**crybb1, Beta-crystallin B1 in Danio rerio [Q6DGZ8]**

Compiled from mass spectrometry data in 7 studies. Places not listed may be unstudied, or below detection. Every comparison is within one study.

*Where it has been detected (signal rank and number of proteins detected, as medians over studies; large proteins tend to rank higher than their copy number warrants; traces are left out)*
* larva  rank 20 of 3700 (2 studies, 11 to 30)
* eye  rank 18 of 1700 (2 studies, 16 to 20)
* embryo  rank 120 of 1000 (2 studies, 44 to 190)

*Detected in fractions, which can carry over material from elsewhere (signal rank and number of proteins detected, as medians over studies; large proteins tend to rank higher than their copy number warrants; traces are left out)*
* lens, nucleus  rank 8 of 1500 (1 study)
* lens, cortex  rank 14 of 1600 (1 study)

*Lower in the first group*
* deyolked whole zebrafish larvae; eif2b3 knockout vs wild type: 2.3-fold (n=3)